**ywzC (UPF0741 protein YwzC) in Bacillus subtilis [O32280]**

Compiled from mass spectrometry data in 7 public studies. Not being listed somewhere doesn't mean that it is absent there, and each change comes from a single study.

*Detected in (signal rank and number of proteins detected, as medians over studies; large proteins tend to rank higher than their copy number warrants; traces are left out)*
cultured cells — rank 540 of 1700 (4 studies, 360 to 1200)
spores and germinating cells — rank 1000 of 1500 (1 study)
pellicle biofilm — rank 1600 of 2500 (1 study)

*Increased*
60 min at 54 °C vs before heat shock, wild type, in Bacillus subtilis cultures grown in LB medium at 37 °C: 4.9-fold (n=3)
ymcA deletion vs wild type, before heat shock, in Bacillus subtilis cultures grown in LB medium at 37 °C: 4.7-fold (n=3)
ymcA deletion vs wild type, late exponential phase, in Bacillus subtilis 168 cells grown in LB: 1.5-fold (n=4)
ymcA deletion vs (p)ppGpp0 parent, late exponential phase, in Bacillus subtilis 168 cells grown in LB: 1.8-fold (n=4)

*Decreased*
75 g/L surfactin (10 min) vs untreated, in Bacillus subtilis strain 168 (KM0) cells grown in mineral salt medium: 1.8-fold (n=3)
3% ethanol (60 min) vs untreated, in Bacillus subtilis PY79 wild-type cells: 4.5-fold (n=3)
3% ethanol (60 min) vs untreated, in stressosome deletion strain, in Bacillus subtilis PY79 cells with clean deletion of rsbRA-rsbS and all other stressosome components: 2.5-fold (n=3)
3% ethanol (60 min) vs untreated, in rsbRA/rsbS stop-codon strain, in Bacillus subtilis PY79 cells with stop codons in rsbRA and rsbS and deletion of other stressosome components: 2.7-fold (n=3)
transition phase vs late exponential phase, wild type, in Bacillus subtilis 168 cells grown in LB: 2.4-fold (n=4)
transition phase vs late exponential phase, ymcA deletion, in Bacillus subtilis 168 cells grown in LB: 2.5-fold (n=4)
transition phase vs late exponential phase, (p)ppGpp0 mutant, in Bacillus subtilis 168 cells grown in LB: 2.1-fold (n=4)
transition phase vs late exponential phase, (p)ppGpp0 ymcA double mutant, in Bacillus subtilis 168 cells grown in LB: 3.2-fold (n=4)
20 h vs 8 h of biofilm growth, in pellicle biofilm of Bacillus subtilis NCIB 3610: 16-fold (n=3)
32 h vs 8 h of biofilm growth, in pellicle biofilm of Bacillus subtilis NCIB 3610: 9.8-fold (n=3)